## Arabidopsis thaliana Protein TIC 214 (TIC214)

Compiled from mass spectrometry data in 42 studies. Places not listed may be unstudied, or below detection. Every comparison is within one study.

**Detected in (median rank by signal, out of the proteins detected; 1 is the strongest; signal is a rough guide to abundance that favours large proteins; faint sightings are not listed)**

- embryo — #560 of 1900 (1 study)
- leaf epidermis (Arabidopsis thaliana with Fusarium graminearum) — #980 of 3600 (1 study)
- shoot — #1300 of 4400 (5 studies, 590 to 1900)
- leaf — #1100 of 2900 (6 studies, 820 to 2500)
- seedling — #1500 of 4500 (12 studies, middle half 1000 to 2000)
- whole plant — #1700 of 4900 (3 studies, 690 to 2500)
- rosette — #1600 of 3800 (3 studies, 1100 to 1800)
- root — #2500 of 6600 (5 studies, 810 to 3900)
- leaf epidermis — #2300 of 3700 (1 study)
- seed — #3600 of 7800 (1 study)

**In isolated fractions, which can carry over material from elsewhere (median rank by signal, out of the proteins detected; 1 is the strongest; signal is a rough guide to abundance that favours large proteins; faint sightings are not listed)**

- inflorescence, nuclei-enriched extract — #180 of 3200 (1 study)
- leaf, chloroplasts — #120 of 1400 (1 study)
- chloroplasts — #320 of 3700 (1 study)
- leaf, Golgi apparatus — #150 of 730 (1 study)
- leaf, membranes — #230 of 1500 (1 study)
- leaf nuclei, nuclear extract — #260 of 1600 (1 study)
- seed, polysomes — #1800 of 6400 (1 study)

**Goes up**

- imbibed (48 h) vs after-ripened seeds, monosomal fraction [seeds of Arabidopsis thaliana accession Col-0]: 3x (n=3)

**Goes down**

- heterozygous uS10c deletion vs wild type [3-day-old Arabidopsis thaliana seedlings]: 2x (n=3)
- 150 mM NaCl for 2 days vs untreated, in Col-0 [seedlings of Arabidopsis thaliana Col-0]: 2.6x (n=3)
- lincomycin vs untreated, in Col-0 [6-day-old Arabidopsis thaliana Col-0 seedlings]: 14x (n=3)
- lincomycin vs untreated, in gun1-102 mutant [6-day-old Arabidopsis thaliana gun1-102 mutant seedlings]: 10x (n=3)
- var1-1 mutant vs wild type, under cold stress at 12 °C [whole Arabidopsis thaliana plants]: 1.6x (n=3)
- carbon starvation vs control with carbon [Arabidopsis thaliana Col-0 plants]: 1.8x (n=4)
- nitrogen starvation vs control with nitrogen [Arabidopsis thaliana Col-0 plants]: 1.7x (n=4)
- nitrogen starvation vs control with nitrogen, in atg8 nine-gene mutant [Arabidopsis thaliana plants]: 2.4x (n=4)

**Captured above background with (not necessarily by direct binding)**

- Tic22-TurboID vs no TurboID, Col-0, normal light [streptavidin pull-downs of biotinylated proteins from leaves of Arabidopsis thaliana plants]: 8x (n=3)
- Tic22-TurboID vs no TurboID, Col-0, high light [streptavidin pull-downs of biotinylated proteins from leaves of Arabidopsis thaliana plants]: 8.4x (n=3)
- SR45-TurboID vs TurboID-YFP control [streptavidin pull-downs from 10-day-old Arabidopsis thaliana seedlings]: 2.3x (n=3)
- RSB-TurboID pull-down vs YFP-TurboID control [streptavidin pull-downs from biotin-treated Arabidopsis thaliana seedlings expressing TurboID fusions]: 2.6x (n=3)
- AtMC3-GFP pull-down vs wild-type (no GFP) pull-down, both well-watered [anti-GFP pull-downs from 3-week-old Arabidopsis thaliana plants]: 2.8x (n=4)